# CTHT_0024970 phenylalanine--tRNA ligase, Chaetomium thermophilum

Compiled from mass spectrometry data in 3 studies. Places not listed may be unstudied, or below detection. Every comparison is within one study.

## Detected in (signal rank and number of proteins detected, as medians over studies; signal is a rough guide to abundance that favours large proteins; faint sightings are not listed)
- mycelium: no. 260 of 3700 (1 study)
- cultured cells: no. 430 of 5000 (1 study)

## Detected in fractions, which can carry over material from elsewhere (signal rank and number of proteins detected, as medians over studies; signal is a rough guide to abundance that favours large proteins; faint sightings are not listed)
- cultured cells, high-molecular-weight SEC fractions: no. 290 of 3000 (1 study)